**CELE_Y32H12A.7 (ABC1 atypical kinase-like domain-containing protein) in Caenorhabditis elegans [Q9N534]**

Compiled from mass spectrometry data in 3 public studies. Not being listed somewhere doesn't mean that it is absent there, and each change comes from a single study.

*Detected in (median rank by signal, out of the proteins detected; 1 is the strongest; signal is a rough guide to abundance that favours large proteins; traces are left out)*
young adult [rank 3700 of 5400 (1 study)]

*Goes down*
UV-B (60 mJ/cm2, 6 h) vs mock treatment [whole L1 larvae of Caenorhabditis elegans (wild type N2)]: 2.7x (n=5)
day 6 vs day 0, wild type [insoluble protein aggregates from Caenorhabditis elegans]: 1.6x (n=3)